# TG O-56:13

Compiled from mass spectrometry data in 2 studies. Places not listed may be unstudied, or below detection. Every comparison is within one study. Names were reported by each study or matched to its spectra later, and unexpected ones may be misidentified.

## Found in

* pons (Mus musculus) [2 studies]
* thalamus (Mus musculus) [2 studies]
* cerebral cortex (Mus musculus) [1 study]
* cerebellum (Mus musculus) [1 study]
* hippocampus (Mus musculus) [1 study]
* hypothalamus (Mus musculus) [1 study]
* medulla (Mus musculus) [1 study]
* midbrain (Mus musculus) [1 study]
* olfactory bulb (Mus musculus) [1 study]
* basal ganglia (Mus musculus) [1 study]